Title: TMEM263 (Transmembrane protein 263) in Bos taurus

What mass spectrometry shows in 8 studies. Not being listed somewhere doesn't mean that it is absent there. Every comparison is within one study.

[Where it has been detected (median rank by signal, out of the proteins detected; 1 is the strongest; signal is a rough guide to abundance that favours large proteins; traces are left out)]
- milk somatic cells  no. 430 of 1500 (1 study)
- anterior pituitary  no. 910 of 3800 (1 study)
- endometrial epithelial cells  no. 840 of 1700 (1 study)
- MDBK cells  no. 1300 of 3100 (1 study)
- MDBK cells (Bos taurus with Caprine alphaherpesvirus 1)  no. 1400 of 3100 (1 study)
- testis  no. 1800 of 4400 (1 study)
- granulosa cells  no. 2100 of 4100 (1 study)
- arcuate nucleus  no. 2600 of 4300 (1 study)

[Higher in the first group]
- conventional differentiation medium vs undifferentiated myoblasts in myoblast medium [primary bovine myoblast lines derived from skeletal muscle and expanded in culture]: 1.5-fold (n=2)